chmp4b – Charged multivesicular body protein 4b, Danio rerio

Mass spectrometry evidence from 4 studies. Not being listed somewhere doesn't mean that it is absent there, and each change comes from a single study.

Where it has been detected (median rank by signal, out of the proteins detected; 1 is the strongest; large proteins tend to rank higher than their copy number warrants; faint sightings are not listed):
- retina  rank 410 of 1300 (1 study)
- embryo  rank 2500 of 5700 (2 studies, 1600 to 3400)
- larval trunk  rank 3000 of 5700 (1 study)